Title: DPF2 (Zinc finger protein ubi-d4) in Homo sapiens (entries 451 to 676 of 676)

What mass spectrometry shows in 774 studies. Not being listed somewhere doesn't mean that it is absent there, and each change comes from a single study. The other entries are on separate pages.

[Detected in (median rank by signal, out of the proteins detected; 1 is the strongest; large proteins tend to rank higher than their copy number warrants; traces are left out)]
- blood outgrowth endothelial cells; rank 4700 of 8300 (1 study)
- HFFF2 cells; rank 4200 of 6700 (1 study)
- astrocytes (Homo sapiens with Severe acute respiratory syndrome coronavirus 2); rank 3900 of 5600 (1 study)
- intestinal epithelial cell monolayers; rank 3800 of 5500 (1 study)
- MFM223 and MDA-MB-231 cells; rank 4300 of 6900 (1 study)
- soleus muscle; rank 4000 of 5800 (1 study)
- jejunal mucosa; rank 4200 of 6400 (1 study)
- proximal tubular epithelial cells; rank 4200 of 6400 (1 study)
- LNCaP AI cells; rank 4400 of 6700 (1 study)
- head and neck squamous cell carcinoma tumor; rank 5100 of 9200 (1 study)
- THP-1 macrophages (Homo sapiens with Vaccinia virus); rank 4500 of 7200 (1 study)
- Ishikawa cells; rank 4400 of 6800 (1 study)
- cancer cell lines; rank 4400 of 6600 (1 study)
- MIA PaCa-2 cells; rank 5100 of 8600 (1 study)
- SW1990 cells; rank 4600 of 7000 (1 study)
- hepatic stellate cells; rank 4500 of 6400 (1 study)

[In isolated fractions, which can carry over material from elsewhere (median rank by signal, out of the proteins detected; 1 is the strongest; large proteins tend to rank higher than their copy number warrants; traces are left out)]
- BEAS-2B cells, nucleus; rank 500 of 3600 (1 study)
- HEK293 cells, chromatin; rank 650 of 4500 (1 study)
- KBM-7 cells, chromatin; rank 640 of 3200 (1 study)
- HCT116 cells, nucleus; rank 620 of 2700 (1 study)
- HEK293 cells, nucleoplasm; rank 900 of 4000 (1 study)
- HEK293F cells, nucleus; rank 1000 of 5100 (1 study)
- U2OS cells, microtubule-enriched residue; rank 800 of 2800 (1 study)
- foreskin fibroblasts, nucleus; rank 1000 of 4500 (1 study)
- fibroblasts, nucleus; rank 1200 of 6600 (1 study)
- fibroblasts, nucleus (Homo sapiens with Murine respirovirus); rank 1300 of 6600 (1 study)
- MDA-MB-231 cells, nucleus; rank 1300 of 4600 (1 study)
- K562 cells, NP-40-soluble fraction; rank 1600 of 5400 (1 study)
- naive pluripotent stem cells, chromatin; rank 1600 of 5600 (1 study)
- engineered vascular tissue, ECM-enriched extract (guanidine); rank 2300 of 7800 (1 study)

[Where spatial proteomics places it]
- chromatin; U2OS cells, THP-1 cells, CFBE41o- cells, A549 cells
- nucleus; NCI-H1568 cells, NCI-H2009 cells, U2OS cells, HEK293 cells, SGBS preadipocytes
- nucleosol; HCC827 cells, MCF7 cells, NCI-H322 cells

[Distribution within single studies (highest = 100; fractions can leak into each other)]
- haematopoietic and lymphoid cancer cell lines 100, bone cancer cell lines 98, autonomic ganglia cancer cell lines 77, esophagus cancer cell lines 63, down to soft tissue cancer cell lines 18
- embryoid bodies 100, induced pluripotent stem cells 72, foreskin fibroblasts 35
- induced pluripotent stem cells 100, HT-29 cells 64, RKO cells 25
- embryoid bodies 100, embryonic stem cells 90, foreskin fibroblasts 51
- embryonic stem cells 100, embryoid bodies 97, foreskin fibroblasts 56
- RS4;11 cells 100, EOL-1 cells 67, OCI-AML2 cells 66, ME-1 cells 66, down to SET-2 cells 33
- A375 cells 100, RPMI-7951 cells 86, SK-MEL-1 cells 61, G-361 cells 61, down to SK-MEL-3 cells 42
- induced pluripotent stem cells 100, iPSC-derived endothelial cells 23, HUVEC 14
- HLE cells 100, HLF cells 83, HuH-6 cells 71, HepG2 cells 65, down to HuH-1 cells 38
- K562 cells 100, Jurkat cells 95, LPS141 cells 77, MCF7 cells 66, down to NCI-H2030 cells 45
- PANC-1 cells 100, HPAC cells 98, Panc 10.05 cells 50, SW1990 cells 18, down to MIA PaCa-2 cells 2
- HLE cells 100, HLF cells 83, Huh-6 cells 71, HepG2 cells 65, down to HuH-1 cells 38
- GIN8 cells 100, GIN31 cells 91, GIN28 cells 80, astrocytes 48
- KURAMOCHI cells 100, ES-2 cells 69, NIH:OVCAR-3 cells 61, OVSAHO cells 58, down to SK-OV-3 cells 33
- fractions of neural stem cells: nucleus 100, whole 20, cytosol 3
- fractions of HEK293T cells: REEP5-positive ER membrane vesicles 100, microsomes 36, whole 35

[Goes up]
- primary human brain astrocytes cultured from healthy cortical tissue; SARS-CoV-2 infection vs mock: 1.3-fold (n=3)
- primary human brain astrocytes cultured from healthy cortical tissue; HIV-1 and SARS-CoV-2 co-infection vs mock: 1.6-fold (n=3)
- embryoid bodies differentiated from human hi12 iPSCs vs human hi12 induced pluripotent stem cells; embryoid bodies vs iPSCs: 1.3-fold (n=3)
- human HFFF-TERT fibroblasts; MG132 (from 2 h after infection) vs no MG132, in vaccinia virus infection at 12 h: 1.3-fold (n=3)
- human HT-29 colorectal adenocarcinoma cells; 50 µM mitragynine (24 h) vs DMSO vehicle: 1.7-fold (n=5)
- human induced pluripotent stem cells 201B7 vs human dermal fibroblasts HDF1388 in culture; iPSC 201B7 vs parental dermal fibroblasts: 3.7-fold (n=3)
- human NGN3-inducible iPSC-derived neurons (NGN3m line) differentiated in culture; day 5 vs day 3 of doxycycline-induced NGN3 differentiation: 1.5-fold (n=3)
- liver tissue from patients with hepatocellular carcinoma; hepatocellular carcinoma tumor vs adjacent non-tumor tissue: 2.4-fold (n=124)
- early-stage non-small cell lung cancer tumours; large cell neuroendocrine carcinoma vs adenocarcinoma: 1.4-fold (n=10)
- extracellular vesicles secreted by human MOLM-14 acute myeloid leukemia cells; 100 nM crenolanib vs DMSO control: 1.4-fold (n=3)
- extracellular vesicles secreted by human MOLM-14 acute myeloid leukemia cells; 10 nM crenolanib plus 50 nM HPI-1 vs DMSO control: 1.4-fold (n=3)
- human SW620 colorectal cancer cells; oxaliplatin vs untreated, both with OGT knockdown: 4.8-fold (n=3)

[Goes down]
- human 22Rv1 prostate cancer cells; PeS-9 (4 µM, 4 h) vs DMSO vehicle: 1.5-fold (n=3)
- human 22Rv1 prostate cancer cells; PeS-9 (4 µM, 48 h) vs DMSO vehicle: 1.7-fold (n=3)
- human 22Rv1 prostate cancer cells vs human RWPE-1 benign prostate epithelial cells; 22Rv1 prostate cancer cells vs benign RWPE-1 cells, both in MEM: 1.5-fold (n=3)
- human A549 lung adenocarcinoma cells; bleomycin (60 ug/mL, 72 h) vs DMSO control: 1.6-fold (n=5)
- human cerebral organoids derived from stem cells; day 120 vs day 0 of differentiation: 1.4-fold (n=4)
- 10-week cortical organoids differentiated from human induced pluripotent stem cells vs human induced pluripotent stem cells (UCLiOO017-A-1 line); cortical organoids (IDMA medium) vs undifferentiated iPSCs: 4.3-fold (n=3)
- 10-week cortical organoids differentiated from human induced pluripotent stem cells vs human induced pluripotent stem cells (UCLiOO017-A-1 line); cortical organoids (BrainPhys medium) vs undifferentiated iPSCs: 3.8-fold (n=3)
- FACS-sorted erythroid cells from in vitro differentiation of human CD34+ hematopoietic stem and progenitor cells; orthochromatic stage vs polychromatophilic stage: 1.6-fold (n=4)
- patient-derived GNS166 glioma stem cells cultured as adherent neural stem cell cultures; 5 µM FRB44 vs untreated: 1.6-fold (n=4)
- patient-derived GNS166 glioma stem cells cultured as adherent neural stem cell cultures; 5 µM FRB56 vs untreated: 1.7-fold (n=4)
- human GSC456 glioblastoma stem cells; YRDC knockdown vs control knockdown, both in high threonine medium: 1.4-fold (n=4)
- CD34-positive hematopoietic stem cells from mobilized peripheral blood of healthy donors, expanded in vitro; 14 days on 2D polystyrene vs day 0: 1.7-fold (n=4)
- CD34-positive hematopoietic stem cells from mobilized peripheral blood of healthy donors, expanded in vitro; 14 days on 3D PDMS scaffolds vs day 0: 1.8-fold (n=4)
- human induced pluripotent stem cells undergoing hepatogenic differentiation; day 12 of hepatogenic differentiation vs day 0 undifferentiated: 2.3-fold (n=4)
- human hTERT RPE-1 retinal pigment epithelial cells; ionizing radiation-induced senescence vs proliferating cells: 3.1-fold (n=4)
- NP-40-soluble fraction of human IMR90 lung fibroblasts; replicative senescent vs proliferative, both ATP-supplemented: 1.5-fold (n=4)
- induced hepatocytes differentiated from human iPSCs in culture vs human induced pluripotent stem cells; induced hepatocytes vs iPSCs, both control: 1.7-fold (n=5)
- human hiPSC-derived Ngn2-induced neurons vs human hiPSCs; Ngn2-induced neurons (18 days) vs hiPSCs: 4.2-fold (n=2)
- H9 human embryonic stem cells differentiating into induced neurons by NGN2 induction; day 2 vs day 0 of neuronal differentiation: 1.4-fold (n=2)
- human iPSC-derived NGN2-induced glial-free excitatory neurons (igNeurons) differentiated from iPSCs; 9 days of differentiation vs undifferentiated iPSCs: 1.8-fold (n=3)
- human iPSC-derived NGN2-induced glial-free excitatory neurons (igNeurons) differentiated from iPSCs; day 40 neurons vs undifferentiated iPSCs: 7.1-fold (n=3)
- human iPSC-derived cells carrying doxycycline-inducible NGN2, cultured feeder-free; day 7 of neuronal induction vs undifferentiated iPSCs: 1.9-fold (n=3)
- human iPSC-derived cells carrying doxycycline-inducible NGN2, cultured feeder-free; day 14 of neuronal induction vs undifferentiated iPSCs: 2.6-fold (n=3)
- human iPSC-derived cardiomyocytes; day 60 vs day 5 of maturation, wild type: 17-fold (n=3)
- human iPSC-derived cardiomyocytes; day 60 vs day 5 of maturation, cTnC D65A mutant: 9.4-fold (n=3)
- human iPSC-derived endothelial cells vs human induced pluripotent stem cells; iPSC-derived endothelial cells (day 21) vs undifferentiated iPSCs: 4.2-fold (n=3)
- human KOLF2.1J iPSCs differentiated into neurons in culture; day 10 of neuronal differentiation vs undifferentiated iPSCs: 1.6-fold (n=5)
- human KOLF2.1J iPSCs differentiated into neurons in culture; day 14 of neuronal differentiation vs undifferentiated iPSCs: 2.2-fold (n=5)
- human KOLF2.1J iPSCs differentiated into neurons in culture; day 21 of neuronal differentiation vs undifferentiated iPSCs: 2.6-fold (n=5)
- human KOLF2.1J iPSCs differentiated into neurons in culture; day 28 of neuronal differentiation vs undifferentiated iPSCs: 3-fold (n=5)
- human Ff-I01 iPSCs differentiated into hepatocyte-like cells in 2D culture; day 13 of differentiation vs day 0 iPSCs: 1.7-fold (n=3)
- human Ff-I01 iPSCs differentiated into hepatocyte-like cells in 2D culture; day 17 of differentiation vs day 0 iPSCs: 3.1-fold (n=2)
- human Ff-I01 iPSCs differentiated into hepatocyte-like cells in 2D culture; day 21 of differentiation vs day 0 iPSCs: 3.4-fold (n=3)
- human jejunal enteroids derived from adult stem cells; apical-out suspension culture vs Matrigel culture, both in differentiation medium for 6 days: 2.5-fold (n=4)
- NP-40-soluble proteins of human K562 cells; heat shock (0 h recovery) vs mock shock: 1.6-fold (n=3)
- NP-40-soluble proteins of human K562 cells; heat shock (1 h recovery) vs mock shock: 1.4-fold (n=3)
- NP-40-soluble proteins of human K562 cells; heat shock (2 h recovery) vs mock shock: 1.4-fold (n=3)
- human K562 chronic myeloid leukemia cells and their imatinib-resistant derivative ImR; imatinib-resistant ImR vs parental K562, both drug-free: 1.4-fold (n=4)
- immortalized human KM155C25 skeletal muscle satellite cells; differentiation day 4 (96 h) vs proliferating myoblasts (day -1): 1.4-fold (n=3)
- monocyte-derived myeloid cells from healthy human blood donors vs monocytes from healthy human blood donors; M1 macrophages vs monocytes: 2.1-fold (n=3)
- human MCF7 breast cancer cells; STARD7 shRNA knockdown vs control shRNA: 1.9-fold (n=3)
- human MDA-MB-231 breast cancer cells; palbociclib (7 days) vs DMSO, in serum-containing medium: 1.6-fold (n=2)
- human MDA-MB-231 breast cancer cells; palbociclib (7 days) vs DMSO, serum-free medium for the last 24 h: 1.7-fold (n=3)
- primary human myotubes differentiated in culture from skeletal muscle myoblasts in serum-free medium; day 10 vs day 1 of differentiation, with IGF1: 1.9-fold (n=4)
- human high-grade serous ovarian cancer cells; BCL2 inhibitor (72 h) vs DMSO: 1.7-fold (n=3)
- human ReNcell neural stem cells differentiated into neurons; day 18 vs day 0 of neuronal induction, 2D culture: 1.9-fold (n=2)
- human ReNcell neural stem cells differentiated into neurons; day 8 vs day 0 of neuronal induction, 3D culture: 1.5-fold (n=2)
- human ReNcell neural stem cells differentiated into neurons; day 18 vs day 0 of neuronal induction, 3D culture: 1.8-fold (n=2)
- human RPE1 cells arrested in G1 with palbociclib; palbociclib 6 days vs 2 days: 1.3-fold (n=3)
- human RPE1 cells arrested in G1 with palbociclib; palbociclib alone (enlarged) vs palbociclib plus Torin1 for 6 days: 1.3-fold (n=3)
- intact dorsal forebrain-enriched telencephalic organoids grown from human H9 embryonic stem cells; day 90 vs day 60: 1.4-fold (n=3)
- human WI-38 fibroblast cells; aging vs control: 2.1-fold

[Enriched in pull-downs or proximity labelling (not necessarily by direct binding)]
- immunoprecipitates from human 59M ovarian cancer cells; anti-PP4C vs IgG, control shRNA: quantified only in ctrl PP4C IP (n=3)
- BirA fusion streptavidin pull-downs from human CTV-1 cells; PU.1-BirA vs NLS-BirA: 6.9-fold (n=3)
- EdU-labelled chromatin pull-downs from human cultured cells; 50 µM EdU vs no EdU: quantified only in 50 µM EdU (n=3)
- engineered vascular tissues (fibrin-based 3D hydrogels) from primary human aortic smooth muscle cells, deglycosylated; guanidine-extracted ECM-enriched fraction vs tissue lysis buffer soluble fraction: 5.1-fold (n=7)
- BioID streptavidin pull-downs of BirA*-GR from human Flp-In T-REx 293 cells vs streptavidin pull-downs of BirA* control from human Flp-In T-REx 293 cells; BirA*-GR pull-down vs BirA* alone, both with dexamethasone: 270-fold (n=2)
- anti-ARID1A co-immunoprecipitations from human HBLAK urothelial cells; ARID1A antibody pull-down vs IgG control: quantified only in ARID1A IP (n=3)
- streptavidin pull-downs from human HCT116 cells; base-edited endogenous p53-BirA* fusion vs uncut T2A-BirA* cells (no guide RNA): 3.6-fold (n=3)
- APEX proximity-labelling streptavidin pull-downs from human HEK293 cells expressing mu-opioid receptor; EYA4-APEX vs cytosolic APEX: 6.9-fold (n=3)
- anti-FLAG pull-downs from human HEK293 cells stably expressing FLAG-HA-EPOP vs anti-FLAG pull-downs from human HEK293 cells stably expressing FLAG-HA-GFP; EPOP C-terminal mutant pull-down vs GFP alone: quantified only in EPOP Cterm mutant (n=4)
- streptavidin pull-downs of biotinylated proteins from human HEK293T cells; N-terminal BirA-PAX3-FOXO1 proximity labelling vs BirA alone: quantified only in N-BirA PAX3-FOXO1 (n=4)
- streptavidin pull-downs of biotinylated proteins from human HEK293T cells; C-terminal BirA-PAX3-FOXO1 proximity labelling vs BirA alone: quantified only in C-BirA PAX3-FOXO1 (n=4)
- streptavidin-bead pull-downs from human HEK293T cell lysate; nucleosome pull-down vs empty beads: 11-fold (n=3)
- streptavidin-bead pull-downs from human HEK293T cell lysate; chromatosome (unmodified H1.2) pull-down vs empty beads: 15-fold (n=3)
- nuclear extracts of human embryonic stem cell-derived retinal pigmented epithelium (hES-RPE) cells; BRG1 immunoprecipitation vs IgG control: 310-fold (n=3)
- ChIP pull-downs of crosslinked chromatin from human Jurkat cells; MYB ChIP vs IgG ChIP, both dTAG-treated: quantified only in dTAG MYB (n=4)
- streptavidin pull-downs of BioID fusions from human LNCaP cells; FOXA1-BioID vs GFP-BioID: 3.4-fold (n=3)
- co-immunoprecipitations from nuclear fractions of human LNCaP-AR cells; anti-BAF155 pull-down vs rabbit IgG control: quantified only in BAF155 LNCaP-AR (n=2)
- anti-FLAG pull-downs from human MCF7 cells; ARID1A bait pull-down vs no-bait control, both etoposide-treated: 48-fold (n=3)
- anti-FLAG pull-downs from human MCF7 cells; SMARCB1 bait pull-down vs no-bait control, both etoposide-treated: 77-fold (n=3)
- neutravidin pull-downs of biotinylated proteins from human NB4 cells expressing BirA ligase; C/EBPα p42-BirA vs BirA alone: 6.9-fold (n=8)
- neutravidin pull-downs of biotinylated proteins from human NB4 cells expressing BirA ligase; C/EBPα p30-BirA vs BirA alone: 5.1-fold (n=4)
- streptavidin pull-downs of biotinylated proteins from human RKO cells expressing TurboID-TRIM52 vs streptavidin pull-downs of biotinylated proteins from human RKO cells expressing TurboID-EGFP; TurboID-TRIM52 pull-down vs TurboID-EGFP pull-down, both untreated: 2.6-fold (n=3)
- anti-EdU/streptavidin pull-downs of repaired chromatin from hTert-immortalised human skin fibroblasts; UVC-irradiated EdU-labelled vs non-irradiated EdU-labelled: 2.8-fold (n=3)
- anti-EdU/streptavidin pull-downs of repaired chromatin from hTert-immortalised human skin fibroblasts; UVC-irradiated EdU-labelled vs UVC-irradiated unlabelled: 3-fold (n=3)
- immunoprecipitates from human SW-13 cells with doxycycline-induced V5-tagged BRG1; anti-V5 pull-down of BRG1-V5 vs control IgG pull-down: quantified only in BRG1 V5 (n=3)
- immunoprecipitates from human U2OS cells; anti-SUMO2/3 IP vs control IgG IP, in SENP3 knockout cells: quantified only in KO SUMO2/3 IP (n=3)
- streptavidin pull-downs after antibody-targeted ProtA-Turbo biotinylation in human U937 cells; H3K9me3-targeted ProtA-Turbo vs IgG-targeted control: 2.4-fold (n=3)
- anti-ARID1A co-immunoprecipitations from human UROtsa urothelial cells; ARID1A antibody pull-down vs IgG control: 1200-fold (n=3)
- RIME chromatin pull-downs from human VCaP cells; SUMO2/3 pull-down vs IgG control pull-down, vehicle-treated: 13-fold (n=3)
- RIME chromatin pull-downs from human VCaP cells; AR pull-down vs normal rabbit serum control pull-down, both with DHT for 2 h: quantified only in AR DMSO DHT (n=3)

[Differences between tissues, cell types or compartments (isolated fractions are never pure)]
- Homo sapiens; blood outgrowth endothelial cells vs umbilical vein endothelial cells, both untreated: 2.1-fold lower (n=3)
- Homo sapiens CD4+ T cells; nucleus vs cytosol, resting cells: 3.8-fold higher (n=3)
- Homo sapiens cultured cells; nucleus vs cytoplasm in mock-infected cells: 36-fold higher (n=4)
- Homo sapiens; embryonic stem cells vs foreskin fibroblasts: quantified only in hESCs (n=3)
- Homo sapiens; fibroblasts vs iPSCs: 2-fold lower (n=3)
- Homo sapiens; foreskin fibroblasts vs H9 embryonic stem cells: 1.8-fold lower (n=3)
- Homo sapiens; foreskin fibroblasts vs HS980 embryonic stem cells: 1.8-fold lower (n=3)
- Homo sapiens HEK293F cells; nuclear fraction vs cytoplasmic fraction: 7.9-fold higher (n=4)
- Homo sapiens; HepG2 cells vs PH5CH hepatocytes: 1.5-fold higher (n=3)
- Homo sapiens; HLE cells vs PH5CH hepatocytes: 2.2-fold higher (n=3)
- Homo sapiens; HT-29 cells vs iPSCs: 1.6-fold lower (n=3)
- Homo sapiens; HUVECs vs iPSCs: 6.5-fold lower (n=3)
- Homo sapiens iPSC-derived cortical neurons; neurites vs somata, wild-type ZNF804A: 2.1-fold lower (n=5)
- Homo sapiens; KURAMOCHI vs OVSAHO cells: 1.7-fold higher (n=6)
- Homo sapiens; KURAMOCHI vs NIHOVCAR3 cells: 1.6-fold higher (n=6)
- Homo sapiens; KURAMOCHI vs CAOV3 cells: 2.7-fold higher (n=6)
- sorted cells of the IDH1-mutant astrocytoma-derived line LGG275 after growth factor withdrawal; CD44-negative GLAST-negative oligodendrocyte-like cells vs CD44-positive GLAST-positive astrocyte-like cells: 1.9-fold higher (n=3)
- Homo sapiens; liver sinusoidal endothelial cells vs hepatocytes: 3.4-fold higher (n=3)
- human neural stem cells; nucleus vs whole cell input: 5-fold higher (n=4)
- human neural stem cells; nucleus vs cytosol: 25-fold higher (n=4)
- Homo sapiens; hSYN1::dTomato+ neurons vs SOX2::EGFP+ progenitors at day 40: 1.4-fold lower (n=3)
- Homo sapiens; hSYN1::dTomato+ neurons vs SOX2::EGFP+ progenitors at day 60: 1.6-fold lower (n=3)
- Homo sapiens; hSYN1::dTomato+ neurons vs SOX2::EGFP+ progenitors at day 90: 1.3-fold lower (n=3)
- Homo sapiens; hSYN1::dTomato+ neurons vs SOX2::EGFP+ progenitors at day 120: 1.4-fold lower (n=3)
- Homo sapiens; RKO cells vs iPSCs: 4-fold lower (n=3)

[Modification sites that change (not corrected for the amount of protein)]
- K107 acetylation (Q92785): human HAP1 cells; MS-275 (3 µM, 24 h) vs untreated: 1.3-fold lower (n=3)
- K18 acetylation (Q92785): human HAP1 cells; HDAC3 knockout with catalytically inactive HDAC3 vs wild type: 1.3-fold higher (n=3)
- K196 acetylation (Q92785): human HAP1 cells; HDAC3 knockout with catalytically inactive HDAC3 vs wild type: 1.7-fold higher (n=3)
- K216 acetylation (Q92785): human HAP1 cells; HDAC3 knockout with catalytically inactive HDAC3 vs wild type: 1.8-fold higher (n=3)
- K216 acetylation (Q92785): human JJN3 multiple myeloma cells; KANSL2 knockout vs wild type: 1.6-fold higher (n=4)
- K258 acetylation (Q92785): human HAP1 cells; MS-275 (3 µM, 24 h) vs untreated: 1.3-fold lower (n=3)
- K258 acetylation (Q92785): human HAP1 cells; HDAC3 knockout with catalytically inactive HDAC3 vs wild type: 1.7-fold higher (n=3)
- K258 acetylation (Q92785): human JJN3 multiple myeloma cells; KANSL2 knockout vs wild type: 1.9-fold higher (n=4)
- K381 acetylation (Q92785): human HAP1 cells; HDAC3 knockout with catalytically inactive HDAC3 vs wild type: 1.6-fold higher (n=3)
- S113 phosphorylation (Q92785): human PANC-1 pancreatic carcinoma cells; vvDD-IL2 vaccinia virus infection vs mock: 2.1-fold higher (n=4)
- S118 phosphorylation (Q92785): human Jurkat T cells; activation for 6 h vs unstimulated: 1.8-fold higher (n=3)
- S118 phosphorylation (Q92785): human PANC-1 pancreatic carcinoma cells; vvDD-IL2 vaccinia virus infection vs mock: 2.1-fold higher (n=4)
- S118 phosphorylation (Q92785): human pluripotent stem cells differentiating into cerebral organoids; 4 days vs 0 min of differentiation: 1.5-fold higher (n=4)
- S118 phosphorylation (Q92785): human U937 cells (control clones); TNF (3 h) vs DMSO vehicle: 3.9-fold higher (n=7)
- S118 phosphorylation (Q92785): human U937 cells (control clones); TNF plus Smac mimetic plus IDN-6556 vs TNF plus Smac mimetic (3 h): 5.1-fold lower (n=7)
- S142 phosphorylation (Q92785): human ACHN kidney cancer cells with RICTOR shRNA vs human ACHN kidney cancer cells with scrambled shRNA; RICTOR shRNA vs scrambled shRNA, both not irradiated: 17-fold higher (n=4)
- S142 phosphorylation (Q92785): human BT-474 cells; 10% serum (10 min) vs untreated: 1.8-fold higher (n=4)
- S142 phosphorylation (Q92785): human HaCaT cells; 10% serum (10 min) vs untreated: 2.3-fold higher (n=4)
- S142 phosphorylation (Q92785): human iPSC-derived alveolar epithelial type 2 cells carrying doxycycline-inducible KRAS G12D; doxycycline-induced KRAS G12D vs vehicle: 1.5-fold lower (n=4)
- S142 phosphorylation (Q92785): human MCF-7 breast cancer cells; FGF4 (1 h) vs untreated: 3.8-fold higher (n=3)
- S142 phosphorylation (Q92785): human ML-1 cells; 10% serum (10 min) vs untreated: 2.7-fold higher (n=4)
- S142 phosphorylation (Q92785): human MM.1S multiple myeloma cells; z-VAD-FMK added to carfilzomib vs carfilzomib alone: 2.5-fold higher (n=3)
- S142 phosphorylation (Q92785): human PANC-1 pancreatic carcinoma cells; vvDD-IL2 vaccinia virus infection vs mock: 1.4-fold higher (n=4)
- S142 phosphorylation (Q92785): human retinal pigment epithelial cells; okadaic acid vs untreated: 1.6-fold higher (n=3)
- S142 phosphorylation (Q92785): human RPE-1 retinal pigment epithelial cells; DYRK1A(WT)-SFB overexpression vs parental: 1.8-fold lower (n=4)
- S142 phosphorylation (Q92785): human RPE-1 retinal pigment epithelial cells; kinase-dead DYRK1A(K188R)-SFB vs wild-type DYRK1A-SFB overexpression: 1.5-fold higher (n=4)
- S142 phosphorylation (Q92785): human skin-derived mast cells cultured from skin; SCF (8 min) vs untreated: 1.6-fold lower (n=3)
- S142 phosphorylation (Q92785): human skin-derived mast cells cultured from skin; SCF (30 min) vs untreated: 2.8-fold lower (n=3)
- S142 phosphorylation (Q92785): human skin-derived mast cells cultured from foreskin tissue; SCF (8 min) vs untreated: 1.6-fold lower (n=3)
- S142 phosphorylation (Q92785): human skin-derived mast cells cultured from foreskin tissue; SCF (30 min) vs untreated: 2.8-fold lower (n=3)
- S142 phosphorylation (Q92785): human pluripotent stem cells differentiating into cerebral organoids; 4 days vs 0 min of differentiation: 1.5-fold higher (n=4)
- S142 phosphorylation (Q92785): human pluripotent stem cells differentiating into cerebral organoids; 8 days vs 0 min of differentiation: 1.4-fold higher (n=4)
- S142 phosphorylation (Q92785): human SW837 colorectal cancer cells; MRTX1257 (72 h) vs DMSO: 1.7-fold lower (n=4)
- S142 phosphorylation (Q92785): human U2OS cells; SP600125 (10 µM, 48 h) vs DMSO: 1.4-fold higher (n=3)
- S142 phosphorylation (Q92785): human U2OS osteosarcoma cells; ionizing irradiation vs untreated, urea lysis: 2.6-fold lower (n=3)
- S142 phosphorylation (Q92785): human U2OS osteosarcoma cells; ionizing irradiation vs untreated, RNA-Bee lysis: 2.2-fold lower (n=3)
- S192 phosphorylation (Q92785): human NCI-H358 lung cancer cells; MRTX1257 (24 h) vs DMSO: 1.4-fold lower (n=4)
- S200 phosphorylation (Q92785): human A549 cells; HBSS starvation (1 h) vs fed DMEM: 4.6-fold lower (n=6)
- S200 phosphorylation (Q92785): human HaCaT cells; 10% serum (10 min) vs untreated: 2.8-fold higher (n=4)
- S200 phosphorylation (Q92785): human pluripotent stem cells differentiating into cerebral organoids; 8 days vs 0 min of differentiation: 1.7-fold lower (n=4)
- S200 phosphorylation (Q92785): human SW-480 colorectal adenocarcinoma cells; LB-100 (4 µM, 12 h) vs untreated: 2.4-fold higher (n=4)
- S244 phosphorylation (Q92785): human OVCAR5 ovarian cancer cells; cisplatin for 24 h vs untreated, V5-CT45 cells: quantified only in CT45 cisplatin 24h (n=4)
- S244 phosphorylation (Q92785): human SW837 colorectal cancer cells; MRTX1257 (72 h) vs DMSO: 1.4-fold higher (n=4)
- S244 phosphorylation (Q92785): human U251 glioblastoma cells; 10 µM ALGERNON (72 h) vs untreated: 2-fold lower (n=4)
- S244 phosphorylation (Q92785): human U2OS osteosarcoma cells; ionizing irradiation vs untreated, urea lysis: 2.1-fold higher (n=3)
- T176 phosphorylation (Q92785): human BL-2 Burkitt lymphoma cells; 30 min anti-IgM stimulation vs unstimulated, both with DMSO solvent: 1.4-fold lower (n=2)
- T176 phosphorylation (Q92785): human HCT116 cells; Salmonella infection (30 min) vs uninfected: 2.8-fold lower (n=3)
- T176 phosphorylation (Q92785): human HCT116 cells; Salmonella infection (2 h) vs uninfected: 1.8-fold lower (n=3)
- T176 phosphorylation (Q92785): human PANC-1 pancreatic carcinoma cells; vvDD-IL2 vaccinia virus infection vs mock: 1.6-fold lower (n=4)
- T176 phosphorylation (Q92785): human pancreatic ductal adenocarcinoma cells; copanlisib (24 h) vs vehicle control (24 h): 2.2-fold lower (n=3)
- T176 phosphorylation (Q92785): human pancreatic ductal adenocarcinoma cells; copanlisib plus subasumstat (24 h) vs vehicle control (24 h): 2.1-fold lower (n=3)
- T176 phosphorylation (Q92785): human pluripotent stem cells differentiating into cerebral organoids; 8 days vs 0 min of differentiation: 2.1-fold lower (n=4)
- T176 phosphorylation (Q92785): human U251 glioblastoma cells; 10 µM ALGERNON (72 h) vs untreated: 2.2-fold higher (n=4)
- T248 phosphorylation (Q92785): human A549 cells; HBSS starvation (1 h) vs fed DMEM: 2-fold lower (n=6)
- T248 phosphorylation (Q92785): human HCT116 cells; Salmonella infection (30 min) vs uninfected: 1.8-fold lower (n=3)
- T248 phosphorylation (Q92785): human pluripotent stem cells differentiating into cerebral organoids; 4 days vs 0 min of differentiation: 1.9-fold higher (n=4)
- Y172 phosphorylation (Q92785): human BL-2 Burkitt lymphoma cells; 30 min anti-IgM stimulation vs unstimulated, both with DMSO solvent: 2.3-fold higher (n=2)
- Y172 phosphorylation (Q92785): human NCI-H358 lung cancer cells; MRTX1257 (24 h) vs DMSO: 2-fold lower (n=4)